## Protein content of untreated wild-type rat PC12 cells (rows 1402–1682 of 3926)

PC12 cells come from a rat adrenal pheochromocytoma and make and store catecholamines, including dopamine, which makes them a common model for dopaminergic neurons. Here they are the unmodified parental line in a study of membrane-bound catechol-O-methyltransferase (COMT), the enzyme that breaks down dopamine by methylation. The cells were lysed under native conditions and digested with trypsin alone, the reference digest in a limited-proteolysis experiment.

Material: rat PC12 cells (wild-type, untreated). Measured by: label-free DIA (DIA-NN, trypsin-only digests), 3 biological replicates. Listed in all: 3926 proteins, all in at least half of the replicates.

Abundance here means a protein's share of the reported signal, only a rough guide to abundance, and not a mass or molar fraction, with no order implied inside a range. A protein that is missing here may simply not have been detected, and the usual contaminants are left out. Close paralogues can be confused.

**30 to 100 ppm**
Symbol	Protein name
A1i3	Alpha-1-inhibitor 3
A1m	Alpha-1-macroglobulin
AABR07005588.1	THUMP domain containing 1
AABR07071101.1	Glyceraldehyde-3-phosphate dehydrogenase
Abce1	ATP binding cassette subfamily E member 1
Abr	Active breakpoint cluster region-related protein
Acap2	Arf-GAP with coiled-coil, ANK repeat and PH domain-containing protein 2
Acox1	Peroxisomal acyl-coenzyme A oxidase 1
Acox3	Peroxisomal acyl-coenzyme A oxidase 3
Actl6a	Actin-like protein 6A
Add3	Gamma-adducin
Adsl	Adenylosuccinate lyase
Agl	Glycogen debranching enzyme
Akap9	A-kinase anchoring protein 9
Aldh16a1	Aldehyde dehydrogenase family 16 member A1
Ankrd28	Serine/threonine-protein phosphatase 6 regulatory ankyrin repeat subunit A
Ap3b1	AP-3 complex subunit beta
Arfip1	ADP-ribosylation factor interacting protein 1
Arhgef1	Rho guanine nucleotide exchange factor 1
Asah1	Acid ceramidase
Asf1a	Anti-silencing function 1A histone chaperone
Atg3	Ubiquitin-like-conjugating enzyme ATG3
Atp6v1f	V-type proton ATPase subunit F
Babam2	BRISC and BRCA1-A complex member 2
Banf1	Barrier-to-autointegration factor
Bloc1s1	Biogenesis of lysosome-related organelles complex 1 subunit 1
Bola1	BolA-like protein 1
Bzw1	eIF5-mimic protein 2
Bzw2	eIF5-mimic protein 1
Cadm1	Cell adhesion molecule 1
Cadps	Calcium dependent secretion activator
Calr4	Calreticulin
Caprin1	Caprin-1
Casp7	Caspase 7
Castor2	Cytosolic arginine sensor for mTORC1 subunit 2
Cbfb	Core-binding factor subunit beta
Cc2d1b	Coiled-coil and C2 domain-containing protein 1B
Ccdc43	Coiled-coil domain-containing protein 43
Ccdc88a	Coiled coil domain containing 88A
Ccdc9	Coiled-coil domain containing 9
Ccdc91	Coiled-coil domain-containing protein 91
Ccdc97	Coiled-coil domain containing 97
Cd2ap	CD2-associated protein
Cd2bp2	CD2 antigen cytoplasmic tail-binding protein 2
Cdk4	Cyclin-dependent kinase 4
Cep170	Centrosomal protein 170
Cfi	Complement factor I
Chchd2	Coiled-coil-helix-coiled-coil-helix domain containing 2
Chordc1	Cysteine and histidine-rich domain-containing protein 1
Clns1a	Methylosome subunit pICln
Cnn3	Calponin-3
Cnpy2	Canopy FGF signaling regulator 2
Coq6	Ubiquinone biosynthesis monooxygenase COQ6, mitochondrial
Cp	Ceruloplasmin
Cpsf6	Cleavage and polyadenylation specificity factor subunit 6
Crk	Adapter molecule crk
Crkl	Crk-like protein
Csk	Tyrosine-protein kinase CSK
Csmd2	CUB and Sushi multiple domains 2
Ctnna1	Catenin alpha-1
Ctsl	Procathepsin L
Cttnbp2nl	CTTNBP2 N-terminal like
Cul1	Cullin 1
Cul2	Cullin 2
Cul3	Cullin-3
Cwf19l1	CWF19-like protein 1
Czib	CXXC motif containing zinc binding protein
Dctn4	Dynactin subunit 4
Dhx16	RNA helicase
Diaph1	Protein diaphanous homolog 1
Dlat	Dihydrolipoyllysine-residue acetyltransferase component of pyruvate dehydrogenase complex, mitochondrial
Dnaja1	DnaJ homolog subfamily A member 1
Dnaja2	DnaJ homolog subfamily A member 2
Dynlt1	Dynein light chain Tctex-type 1
Ears2	Nondiscriminating glutamyl-tRNA synthetase EARS2, mitochondrial
Eef1e1	Eukaryotic translation elongation factor 1 epsilon 1
Eif1	Eukaryotic translation initiation factor 1, pseudogene 8
Eif2b1	Translation initiation factor eIF2B subunit alpha
Eif3g	Eukaryotic translation initiation factor 3 subunit G
Eif4g3	Eukaryotic translation initiation factor 4 gamma, 3
Eif5	Eukaryotic translation initiation factor 5
Eipr1	EARP and GARP complex-interacting protein 1
Elac2	Zinc phosphodiesterase ELAC protein 2
Elavl4	ELAV-like protein 4
Eml4	Echinoderm microtubule-associated protein-like 4
Eno3	Beta-enolase
Ensa	Alpha-endosulfine
ENSRNOG00000070921	SEC24 homolog D, COPII coat complex component
Eps15	Epidermal growth factor receptor pathway substrate 15
Eps15l1	Epidermal growth factor receptor substrate 15-like 1
Erp44	Endoplasmic reticulum protein 44
Etfa	Electron transfer flavoprotein subunit alpha, mitochondrial
Etfb	Electron transfer flavoprotein subunit beta
Exoc5	Exocyst complex component 5
Exoc8	Exocyst complex component 8
Exosc2	Exosome complex component RRP4
Exosc6	Exosome complex component MTR3
Exosc7	Ribosomal RNA-processing protein 42
Fabp3	Fatty acid-binding protein, heart
Fam120a	Family with sequence similarity 120 member A
Fbxl15	F-box and leucine-rich repeat protein 15
Fbxo22	F-box protein 22
Fntb	Protein farnesyltransferase subunit beta
Fubp3	Far upstream element binding protein 3
Gapdh-ps17	glyceraldehyde-3-phosphate dehydrogenase (phosphorylating)
Gapvd1	
Gcn1	Stalled ribosome sensor GCN1
Gdap1l1	Ganglioside-induced differentiation-associated protein 1-like 1
Glrx	Glutaredoxin-1
Gphn	Gephyrin
Gtpbp1	GTP-binding protein 1
Gusb	Beta-glucuronidase
Hddc2	5'-deoxynucleotidase HDDC2
Herc4	Probable E3 ubiquitin-protein ligase HERC4
Hexim1	Protein HEXIM1
Hint2	Histidine triad nucleotide binding protein 2
Hip1r	Huntingtin interacting protein 1 related
Hmgcs1	Hydroxymethylglutaryl-CoA synthase
Hnrnpk-ps1	Heterogeneous nuclear ribonucleoprotein K
Hs1bp3	HCLS1-binding protein 3
Hsd17b4	Peroxisomal multifunctional enzyme type 2
Idh3a	Isocitrate dehydrogenase [NAD] subunit alpha, mitochondrial
Ikbkg	NF-kappa-B essential modulator
Irf2bpl	Interferon regulatory factor 2 binding protein-like
Irgq	Immunity-related GTPase Q
Jmjd6	Bifunctional arginine demethylase and lysyl-hydroxylase JMJD6
Kdm3b	Lysine-specific demethylase
Kif11	Kinesin-like protein KIF11
Kif1a	Kinesin-like protein KIF1A
Kif1b	Kinesin-like protein KIF1B
Kpna2	Importin subunit alpha
L1cam	Neural cell adhesion molecule L1
Lamp1	Lysosome-associated membrane glycoprotein 1
Larp1	La ribonucleoprotein 1, translational regulator
Ldlr	Low-density lipoprotein receptor
Lig1	DNA ligase
Lrrc40	Leucine rich repeat containing 40
Lrrc59	Leucine-rich repeat-containing protein 59
Lum	Lumican
Luzp1	Leucine zipper protein 1
Map4k4	non-specific serine/threonine protein kinase
Mapk12	Mitogen-activated protein kinase 12
Me2	Malic enzyme
Mgmt	Methylated-DNA--protein-cysteine methyltransferase
Mob1a	MOB kinase activator 1A
Mon2	Protein MON2 homolog
Mpst	3-mercaptopyruvate sulfurtransferase
Mta2	Metastasis associated 1 family, member 2
Mzt1	Mitotic spindle organizing protein 1
Ncald	Neurocalcin-delta
Ndor1	NADPH-dependent diflavin oxidoreductase 1
Ndrg1	Protein NDRG1
Necap2	NECAP endocytosis associated 2
Nek7	Serine/threonine-protein kinase Nek7
Nfatc2ip	NFATC2-interacting protein
Nipsnap2	Glioblastoma amplified sequence
Npm3	Nucleoplasmin-3
Nr3c1	Glucocorticoid receptor
Nubp2	Cytosolic Fe-S cluster assembly factor NUBP2
Nucks1	Nuclear ubiquitous casein and cyclin-dependent kinase substrate 1
Oat	Ornithine aminotransferase, mitochondrial
Pabpc4	Polyadenylate-binding protein
Pacsin2	Protein kinase C and casein kinase substrate in neurons 2 protein
Padi2	Protein-arginine deiminase type-2
Pard6b	Par-6 family cell polarity regulator beta
Pck2	Phosphoenolpyruvate carboxykinase [GTP], mitochondrial
Pcsk1n	ProSAAS
Pdcd10	Programmed cell death protein 10
Pdcd6ip	Programmed cell death 6-interacting protein
Pdcl3	Phosducin-like protein 3
Pde6d	Retinal rod rhodopsin-sensitive cGMP 3',5'-cyclic phosphodiesterase subunit delta
Pdha1	Pyruvate dehydrogenase E1 component subunit alpha, somatic form, mitochondrial
Pdhb	Pyruvate dehydrogenase E1 component subunit beta, mitochondrial
Pfdn5	Prefoldin subunit 5
Pitrm1	Presequence protease, mitochondrial
Pkn2	protein kinase C
Plin2	Perilipin
Plin3	Perilipin
Pmm1	Phosphomannomutase
Polr1c	DNA-directed RNA polymerases I and III subunit RPAC1
Polr2i	DNA-directed RNA polymerase subunit
Ppp1cc	Serine/threonine-protein phosphatase PP1-gamma catalytic subunit
Ppp2r5a	Serine/threonine-protein phosphatase 2A 56 kDa regulatory subunit
Ppp2r5b	Serine/threonine-protein phosphatase 2A 56 kDa regulatory subunit beta isoform
Prdx4	Peroxiredoxin-4
Prepl	Prolyl endopeptidase-like
Prkra	Interferon-inducible double-stranded RNA-dependent protein kinase activator A
Prpf8	Pre-mRNA processing factor 8
Prps2	Ribose-phosphate pyrophosphokinase 2
Prrc1	Protein PRRC1
Ptbp3	Polypyrimidine tract binding protein 3
Pts	6-pyruvoyl tetrahydrobiopterin synthase
Pus10	tRNA pseudouridine(55) synthase
Pycr1	Pyrroline-5-carboxylate reductase
Pygm	Alpha-1,4 glucan phosphorylase
Pym1	PYM homolog 1, exon junction complex associated factor
Q505I4	UPF0235 protein C15orf40 homolog
Rab4a	Ras-related protein Rab-4A
Rabggtb	Geranylgeranyl transferase type-2 subunit beta
Rap1gds1	Rap1 GTPase-GDP dissociation stimulator 1
Raver1	Ribonucleoprotein PTB-binding 1
Rb1cc1	RB1-inducible coiled-coil protein 1
Rbbp9	RB binding protein 9, serine hydrolase
Rbm14	RNA-binding protein 14
Rbm8a	RNA-binding protein 8A
Rbmxl1	RNA binding motif protein, X-linked-like-1
Rfc3	Replication factor C subunit 3
Rhoc	Ras homolog family member C
Rnf126	RING-type E3 ubiquitin transferase
Rnf14	E3 ubiquitin-protein ligase RNF14
Rnf20	E3 ubiquitin protein ligase
Rnf7	cullin-RING-type E3 NEDD8 transferase
Rpap3	RNA polymerase II-associated protein 3
Rpp30	Ribonuclease P/MRP subunit p30
Rprd1b	Regulation of nuclear pre-mRNA domain-containing protein
Rsu1	Ras suppressor protein 1
RT1-CE5	Ig-like domain-containing protein
Rtn3	Reticulon-3
Safb	Scaffold attachment factor B1
Samhd1	Deoxynucleoside triphosphate triphosphohydrolase SAMHD1
Sec23b	Protein transport protein SEC23
Septin5	Septin-5
Septin8	Septin
Serpinf1	Serine (Or cysteine) peptidase inhibitor, clade F, member 1
Sez6l2	Seizure 6-like protein 2
Sf3b2	Splicing factor 3b, subunit 2
Sh3gl1	Endophilin-A2
Sh3glb2	Endophilin-B2
Sirt5	NAD-dependent protein deacylase sirtuin-5, mitochondrial
Slk	non-specific serine/threonine protein kinase
Smap2	Small ArfGAP2
Snx5	Sorting nexin-5
Spag9	C-Jun-amino-terminal kinase-interacting protein 4
Sptan1	Spectrin, alpha, non-erythrocytic 1
Srrm2	Serine/arginine repetitive matrix 2
Srsf7	Serine and arginine rich splicing factor 7
Ssbp3	Single-stranded DNA-binding protein 3
Stambp	STAM-binding protein
Stard10	START domain-containing protein 10
Stat3	Signal transducer and activator of transcription 3
Stk38	non-specific serine/threonine protein kinase
Stx7	Syntaxin-7
Suclg1	Succinate--CoA ligase [ADP/GDP-forming] subunit alpha, mitochondrial
Supt16h	FACT complex subunit
Supt5h	Transcription elongation factor SPT5
Tbc1d8b	TBC1 domain family member 8B
Tbcd	Tubulin-specific chaperone D
Tcerg1	Transcription elongation regulator 1
Tial1	Tia1 cytotoxic granule-associated RNA binding protein-like 1
Timm13	Mitochondrial import inner membrane translocase subunit Tim13
Tkfc	Triokinase/FMN cyclase
Tmod3	Tropomodulin 3
Tomm34	Mitochondrial import receptor subunit TOM34
Tp53i11	Tumor protein p53-inducible protein 11
Trappc4	Trafficking protein particle complex subunit
Tsc22d1	TSC22 domain family protein 1
Tsen15	tRNA-splicing endonuclease subunit SEN15
Tsg101	Tumor susceptibility gene 101 protein
Tssc4	U5 small nuclear ribonucleoprotein TSSC4
Tst	Thiosulfate sulfurtransferase
Txlng	Taxilin gamma
Txndc5	protein disulfide-isomerase
Ube2l6	Ubiquitin/ISG15-conjugating enzyme E2 L6
Ube2r2	Ubiquitin-conjugating enzyme E2R 2
Ube3c	Ubiquitin-protein ligase E3C
Ubfd1	Ubiquitin family domain containing 1
Ubxn7	UBX domain-containing protein 7
Ufc1	Ubiquitin-fold modifier-conjugating enzyme 1
Unc45a	Protein unc-45 homolog A
Usp47	Ubiquitin carboxyl-terminal hydrolase 47
Vapb	Vesicle-associated membrane protein-associated protein B
Vps36	Vacuolar protein-sorting-associated protein 36
Washc1	WASH complex subunit 1
Wasl	Actin nucleation-promoting factor WASL
Wnk1	Serine/threonine-protein kinase WNK1
Wnk2	non-specific serine/threonine protein kinase
Yaf2	YY1 associated factor 2
Ybx3	Y box binding protein 3
Ykt6	Synaptobrevin homolog YKT6
Zbtb8os	Protein archease
Zdbf2	Zinc finger, DBF-type containing 2